Arabidopsis thaliana Expressed protein (SWIB6) [Q93W30]

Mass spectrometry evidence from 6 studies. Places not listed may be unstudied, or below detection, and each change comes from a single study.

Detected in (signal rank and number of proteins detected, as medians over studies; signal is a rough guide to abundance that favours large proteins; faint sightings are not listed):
• seed; rank 1700 of 7800 (1 study)
• seedling; rank 2200 of 3800 (3 studies, 2000 to 2400)
• mature pollen; rank 2600 of 3700 (1 study)

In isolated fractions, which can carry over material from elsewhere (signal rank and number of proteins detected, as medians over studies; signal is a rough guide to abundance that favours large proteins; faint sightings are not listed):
• cell suspension culture, soluble fraction; rank 640 of 6000 (1 study)

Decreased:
• whole Arabidopsis thaliana plants; var1-1 mutant vs wild type, under cold stress at 12 °C: 1.8× (n=3)